**RPL19B – Large ribosomal subunit protein eL19 in Saccharomyces cerevisiae**

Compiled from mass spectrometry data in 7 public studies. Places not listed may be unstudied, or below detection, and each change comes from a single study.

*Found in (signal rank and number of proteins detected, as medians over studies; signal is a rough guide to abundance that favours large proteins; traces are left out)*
- yeast bread (Triticum aestivum with Saccharomyces cerevisiae)	rank 300 of 1400 (1 study)

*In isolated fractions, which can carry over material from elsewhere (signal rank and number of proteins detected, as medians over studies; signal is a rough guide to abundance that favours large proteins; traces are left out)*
- cultured cells, nucleus	rank 70 of 3400 (1 study)
- cultured cells, ribosomes	rank 92 of 1900 (1 study)
- cultured cells, chromatin	rank 300 of 4600 (1 study)
- cultured cells, vacuolar membrane	rank 290 of 2600 (1 study)

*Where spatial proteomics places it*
- ribosome	yeast cells

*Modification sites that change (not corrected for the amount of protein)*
- S30 phosphorylation (P0CX83): Saccharomyces cerevisiae BY4741 cells; starvation vs exponential growth: 3.9× lower (n=2)
- S91 phosphorylation (P0CX83): Saccharomyces cerevisiae BY4741 cells; starvation vs exponential growth: 2.2× lower (n=2)
- T29 phosphorylation (P0CX83): Saccharomyces cerevisiae BY4741 cells; starvation vs exponential growth: 3.1× lower (n=2)